# Rmet_3153 – ABC-type branched-chain amino acid transport system, periplasmic component, Cupriavidus metallidurans

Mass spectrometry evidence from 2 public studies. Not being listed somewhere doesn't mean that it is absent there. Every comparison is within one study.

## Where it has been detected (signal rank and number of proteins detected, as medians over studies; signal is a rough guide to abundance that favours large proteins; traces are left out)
cultured cells | rank 600 of 1900 (2 studies, 430 to 760)

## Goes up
Cupriavidus metallidurans CH34 cells in mineral water | copper (24 h) vs untreated | 6.6-fold (n=3)
Cupriavidus metallidurans CH34 cells in mineral water | copper (5 days) vs untreated | quantified only in Cu 5 d (n=3)
Cupriavidus metallidurans CH34 cells in mineral water | copper ions (2 days) vs untreated | quantified only in Cu 2 d (n=3)
Cupriavidus metallidurans CH34 cells in mineral water | copper ions (3 days) vs untreated | quantified only in Cu 3 d (n=3)
Cupriavidus metallidurans CH34 cells in mineral water | copper ions (4 days) vs untreated | quantified only in Cu 4 d (n=3)